# Sus scrofa WAP four-disulfide core domain protein 10A (WFDC10AL)

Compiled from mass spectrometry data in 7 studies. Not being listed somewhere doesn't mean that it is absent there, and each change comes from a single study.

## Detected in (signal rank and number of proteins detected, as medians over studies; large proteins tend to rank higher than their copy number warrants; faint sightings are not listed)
  sperm [no. 370 of 1500 (2 studies, 150 to 600)]
  sperm [no. 570 of 1700 (1 study)]

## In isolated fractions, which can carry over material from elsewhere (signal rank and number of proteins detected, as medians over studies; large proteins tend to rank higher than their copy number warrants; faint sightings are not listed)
  seminal plasma, extracellular vesicles [no. 160 of 1500 (4 studies, 110 to 190)]